## FAM133B Protein FAM133B in Homo sapiens

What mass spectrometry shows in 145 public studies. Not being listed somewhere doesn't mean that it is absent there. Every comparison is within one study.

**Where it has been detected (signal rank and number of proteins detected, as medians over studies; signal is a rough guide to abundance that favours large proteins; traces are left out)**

- KM12 cells [rank 1500 of 6700 (1 study)]
- VL-17A cells [rank 1800 of 6100 (1 study)]
- Jurkat cells [rank 2600 of 7700 (5 studies, 730 to 4800)]
- HepG2 cells [rank 2700 of 8200 (7 studies, 2400 to 5300)]
- OPM-2 cells [rank 2700 of 8100 (1 study)]
- prostate cancer cells [rank 3000 of 9600 (1 study)]
- KM12C cells [rank 2700 of 6800 (1 study)]
- KM12SM cells [rank 2700 of 6700 (1 study)]
- Merkel cell carcinoma xenograft tumor (Homo sapiens with Mus musculus) [rank 3400 of 11000 (1 study)]
- LP-1 cells [rank 3000 of 8100 (1 study)]
- SW620 cells [rank 2900 of 7000 (2 studies, 2700 to 3000)]
- neural progenitor cells [rank 2800 of 6500 (2 studies, 2600 to 3100)]
- trophectoderm-like cells [rank 3400 of 8600 (1 study)]
- A2780 cells [rank 3400 of 7600 (2 studies, 2500 to 4300)]
- MEG-01 cells [rank 3400 of 7400 (1 study)]
- SW480 cells [rank 3300 of 6700 (4 studies, 1800 to 5800)]
- A673 cells [rank 3200 of 6300 (1 study)]
- DLD-1 cells [rank 3900 of 8900 (3 studies, 2100 to 4500)]
- lymphoma cell lines [rank 4000 of 9100 (1 study)]
- double-positive cells [rank 3200 of 5800 (1 study)]
- T-ALL cells [rank 3600 of 7500 (1 study)]
- AML cells [rank 3500 of 6600 (1 study)]
- HEK293T cells [rank 3700 of 7200 (8 studies, middle half 3000 to 4500)]
- Huh7 cells [rank 3900 of 8200 (3 studies, 3000 to 6000)]
- K562 cells [rank 3700 of 7300 (7 studies, 2300 to 5300)]
- telencephalic organoids [rank 3400 of 5900 (1 study)]
- neurons [rank 3400 of 5800 (1 study)]
- neural stem cells [rank 4100 of 8400 (2 studies, 3900 to 4400)]
- HEK293 cells [rank 3800 of 7100 (13 studies, middle half 2900 to 4200)]
- MCF7 cells [rank 3900 of 7400 (6 studies, 2900 to 6000)]
- NCI-H660 cells [rank 4500 of 9500 (1 study)]
- SW1463 cells [rank 4400 of 8600 (1 study)]
- HAP1 cells [rank 4000 of 7200 (3 studies, 3000 to 4200)]
- PANC-1 cells [rank 4200 of 7800 (3 studies, 1400 to 4800)]
- iPSC-derived cardiomyocytes [rank 5000 of 11000 (1 study)]
- colorectal cancer organoids [rank 3800 of 6200 (1 study)]
- HUVEC [rank 4500 of 8900 (2 studies, 3600 to 5400)]
- embryoid bodies [rank 4100 of 7200 (1 study)]
- HCT116 cells [rank 4500 of 8300 (4 studies, 3100 to 6000)]
- EBC-1 cells [rank 4100 of 7100 (1 study)]
- stem cell-derived cerebral organoids [rank 3700 of 5600 (1 study)]
- THP-1 cells [rank 3900 of 6200 (4 studies, 3000 to 4300)]
- U1 cells (Homo sapiens with Human immunodeficiency virus 1) [rank 4000 of 6400 (1 study)]
- colon organoids [rank 4400 of 7500 (1 study)]
- U937 cells [rank 4300 of 6800 (2 studies, 3900 to 4600)]
- A549 cells [rank 4800 of 8700 (4 studies, 2100 to 5500)]
- MIA PaCa-2 cells [rank 4500 of 7300 (2 studies, 3800 to 5200)]
- A375 cells [rank 4700 of 8000 (3 studies, 2200 to 4700)]
- Ishikawa cells [rank 4300 of 6800 (1 study)]
- NCI-H1568 cells [rank 4500 of 7200 (1 study)]
- BT-20 cells [rank 4900 of 8100 (1 study)]
- mobilized peripheral blood CD34+ cells [rank 4900 of 8300 (1 study)]
- induced pluripotent stem cells [rank 4600 of 7300 (4 studies, 3100 to 5500)]
- MCF7 and T47D cells [rank 4700 of 7400 (1 study)]
- RKO cells [rank 4600 of 7000 (3 studies, 2400 to 4900)]
- RC-K8 cells [rank 4900 of 7800 (1 study)]
- T-REx-293 cells [rank 5200 of 8900 (1 study)]
- WM239A cells [rank 4700 of 7200 (1 study)]
- leukemic stem/progenitor cells [rank 5000 of 7800 (1 study)]
- DAOY cells [rank 4900 of 7000 (1 study)]
- cardiac endothelial cells [rank 5500 of 8400 (1 study)]
- HT-29 cells [rank 5500 of 8300 (4 studies, 4700 to 6600)]
- lung endothelial cells [rank 5600 of 8500 (1 study)]
- kidney endothelial cells [rank 5700 of 8500 (1 study)]
- liver endothelial cells [rank 5700 of 8400 (1 study)]
- brain endothelial cells [rank 5700 of 8500 (1 study)]
- aortic endothelial cells [rank 5800 of 8600 (1 study)]
- blood outgrowth endothelial cells [rank 5800 of 8300 (1 study)]
- SH-SY5Y cells [rank 6400 of 9400 (3 studies, 3600 to 6500)]

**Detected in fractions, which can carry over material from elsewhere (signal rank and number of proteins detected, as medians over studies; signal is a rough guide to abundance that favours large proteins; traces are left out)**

- HEK293 cells, nucleoplasm [rank 570 of 3400 (1 study)]
- RPE1 cells, DNA-protein cross-links [rank 580 of 2200 (1 study)]

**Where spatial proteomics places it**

- nucleus [NCI-H2009 cells, NCI-H727 cells, HEK293 cells]
- nucleosol [HCC827 cells, NCI-H322 cells]

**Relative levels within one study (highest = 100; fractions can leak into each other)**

- HCC1187 cells 100, MCF7 cells 83, HCC70 cells 81, HCC1569 cells 79, down to BT-549 cells 57
- Jurkat cells 100, PEER cells 62, BE-13 cells 48, MOLT-3 cells 46, down to COG-LL-356h cells 20
- Jurkat cells 100, HEK293T cells 29, CAL-33 cells 24, SK-N-AS cells 17
- HepG2 cells 100, HuH-6 cells 61, PH5CH hepatocytes 50, HLE cells 49, down to SNU-182 cells 21
- HepG2 cells 100, Huh-6 cells 61, PH5CH cells 50, HLE cells 49, down to SNU-182 cells 21

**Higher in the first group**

- human A673 Ewing sarcoma cells; 3D culture vs 2D adherent culture, control shGFP cells: 1.4x (n=3)
- human ALL-SIL T-cell acute lymphoblastic leukemia cells; triciribine (6 h) vs DMSO (6 h): 2.1x (n=4)
- FACS-sorted erythroid cells from in vitro differentiation of human CD34+ hematopoietic stem and progenitor cells; orthochromatic stage vs polychromatophilic stage: 1.6x (n=4)
- human HEK293T cells; MLN4924 vs DMSO in complete medium: 1.9x (n=4)
- human HEK293T cells; MG132 vs DMSO in cysteine-free medium: 1.7x (n=4)
- human HEK293T cells; MLN4924 vs DMSO in cysteine-free medium: 3.1x (n=4)
- proliferative early-passage human IMR90 lung fibroblasts; DMAG-17 (3 days) vs untreated: 1.8x (n=3)
- human induced pluripotent stem cells 201B7 vs human dermal fibroblasts HDF1388 in culture; iPSC 201B7 vs parental dermal fibroblasts: quantified only in iPSC (n=3)
- human KASUMI-10 acute lymphoblastic leukemia cells; triciribine (24 h) vs DMSO (24 h): 2.4x (n=4)
- human MDA-MB-231 triple-negative breast cancer cells; radioresistant vs parental (radiosensitive): 2.2x (n=3)
- hSYN1::dTomato-positive cells FACS-sorted from telencephalic organoids grown from human H9 dual reporter stem cells; day 120 vs day 40 in hSYN1::dTomato+ neurons: 1.3x (n=3)
- in vitro differentiated human SGBS adipocytes; 10 µM TBBPA vs DMSO (8 days): 1.5x (n=4)

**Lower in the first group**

- 10-week cortical organoids differentiated from human induced pluripotent stem cells vs human induced pluripotent stem cells (UCLiOO017-A-1 line); cortical organoids (IDMA medium) vs undifferentiated iPSCs: quantified only in iPSC (n=3)
- human HEK293T cells; NDUFA8 knockout vs wild type: 1.6x (n=3)
- human HEK293T cells; MARCHF6 knockout vs non-targeting control: 1.3x (n=3)
- proliferative early-passage human IMR90 lung fibroblasts; serum starvation (0.01% FBS, 1 day) vs complete medium: 1.5x (n=3)
- proliferative early-passage human IMR90 lung fibroblasts; hydrogen peroxide (2 h, lysed 24 h later) vs untreated: 1.8x (n=3)
- day-12 induced neurons derived from human H9 embryonic stem cells; ATG12 knockout vs wild type: 1.4x (n=3)
- human iPSC-derived endothelial cells vs human induced pluripotent stem cells; iPSC-derived endothelial cells (day 21) vs undifferentiated iPSCs: 5.3x (n=3)
- human induced pluripotent stem cells differentiated into keratinocytes in culture; day 17 of differentiation vs day 0: 2.3x (n=5)
- human Ff-I01 iPSCs differentiated into hepatocyte-like cells in 2D culture; day 21 of differentiation vs day 0 iPSCs: 2.3x (n=3)
- human K562 chronic myeloid leukemia cells and their imatinib-resistant derivative ImR; imatinib-resistant ImR vs parental K562, both drug-free: 1.4x (n=4)
- human LM3 hepatocellular carcinoma cells; MALAT1 knockdown vs negative control: quantified only in control (n=3)
- human LNCaP cells grown in charcoal-stripped serum medium; 10 nM R1881 vs ethanol vehicle: 1.6x (n=3)
- human NCI-H660 cells; compound T (48 h) vs DMSO: 1.6x (n=3)
- human RPE1 cells arrested in G1 with palbociclib; palbociclib 6 days vs 2 days: 1.5x (n=3)
- human RPE1 cells arrested in G1 with palbociclib; palbociclib alone (enlarged) vs palbociclib plus Torin1 for 6 days: 1.4x (n=3)
- human SH-SY5Y neuroblastoma cells; differentiated vs undifferentiated, wild type: 1.5x (n=3)

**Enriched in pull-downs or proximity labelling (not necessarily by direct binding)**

- anti-IGF2BP3 or control IgG immunoprecipitates from human HCT116 cells; anti-IGF2BP3 pull-down with RNase wash vs control IgG, DMSO vehicle: 33x (n=3)
- endogenous immunopurifications from human HEK293A cells; YAP1 antibody IP in parental cells vs YAP1 antibody IP in YAP1 knockout cells: 4.2x (n=3)
- Af1521 macrodomain pull-downs from human HEK293T cells expressing YFP-PARP14 vs empty control-bead pull-downs from human HEK293T cells expressing YFP-PARP14; Af1521 beads vs empty beads, with wild-type PARP14 expressed: 30x (n=5, technical repeats)
- Af1521 macrodomain pull-downs from human HEK293T cells expressing YFP-PARP14 vs empty control-bead pull-downs from human HEK293T cells expressing YFP-PARP14; Af1521 beads vs empty beads, with macrodomain 1 mutant PARP14 expressed: 3.9x (n=5, technical repeats)
- anti-myc pull-downs from human HEK293T cells; EMC1-myc (Bpa variants) pull-down vs empty vector control: 3.6x (n=4)
- streptavidin bead pull-downs from lysate of human INA-6 myeloma cells; probe BG135 pull-down vs control beads: quantified only in probe BG135 (n=3)

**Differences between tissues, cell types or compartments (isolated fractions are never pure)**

- Homo sapiens; HepG2 cells vs PH5CH hepatocytes: 2x higher (n=3)
- human neural stem cells; nucleus vs cytosol: 1.7x higher (n=4)
- Homo sapiens; hSYN1::dTomato+ neurons vs SOX2::EGFP+ progenitors at day 40: 1.7x lower (n=3)
- Homo sapiens; hSYN1::dTomato+ neurons vs SOX2::EGFP+ progenitors at day 60: 1.4x lower (n=3)

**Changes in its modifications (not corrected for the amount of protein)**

- S246 phosphorylation (Q5BKY9): human pluripotent stem cells differentiating into cerebral organoids; 4 days vs 0 min of differentiation: 1.4x lower (n=4)
- S246 phosphorylation (Q5BKY9): human pluripotent stem cells differentiating into cerebral organoids; 8 days vs 0 min of differentiation: 1.6x lower (n=4)
- S82 phosphorylation (Q5BKY9): human BL-2 Burkitt lymphoma cells; 30 min anti-IgM stimulation vs unstimulated, both with DMSO solvent: 1.5x lower (n=2)
- S82 phosphorylation (Q5BKY9): human RPE1 epithelial cells; DYRK1B-SFB overexpression (doxycycline, 36 h) vs DYRK1B control line: 1.3x lower (n=2)
- S82 phosphorylation (Q5BKY9): human RPE-1 retinal pigment epithelial cells; DYRK1A(WT)-SFB overexpression vs parental: 1.6x lower (n=4)
- S82 phosphorylation (Q5BKY9): human RPE-1 retinal pigment epithelial cells; kinase-dead DYRK1A(K188R)-SFB vs wild-type DYRK1A-SFB overexpression: 1.4x higher (n=4)
- S84 phosphorylation (Q5BKY9): human pluripotent stem cells differentiating into cerebral organoids; 8 days vs 0 min of differentiation: 1.3x lower (n=4)
- S87 phosphorylation (Q5BKY9): human pluripotent stem cells differentiating into cerebral organoids; 8 days vs 0 min of differentiation: 1.7x lower (n=4)